MRPL16, mitochondrial ribosomal protein L16 in Sus scrofa

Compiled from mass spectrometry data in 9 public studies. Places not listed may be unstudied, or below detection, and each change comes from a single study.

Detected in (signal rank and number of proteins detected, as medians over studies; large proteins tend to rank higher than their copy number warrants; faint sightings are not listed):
  right ventricle; rank 1600 of 5000 (1 study)
  left ventricle; rank 1700 of 5000 (1 study)
  granulosa cells; rank 1600 of 3100 (1 study)
  left atrium; rank 2100 of 5200 (1 study)
  pancreatic ductal organoids; rank 2700 of 8300 (1 study)
  right atrium; rank 2200 of 5200 (1 study)
  anterior pituitary cells; rank 2900 of 6400 (1 study)
  heart left ventricle; rank 2400 of 3500 (1 study)
  longissimus dorsi muscle; rank 3400 of 5100 (1 study)
  liver; rank 3600 of 5600 (1 study)
  pancreas; rank 3900 of 6500 (2 studies, 3300 to 4600)

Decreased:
  6 months vs 0 months old, small-body Lijiang pigs, in longissimus dorsi muscle of small-body Lijiang pigs: 2.2-fold (n=3)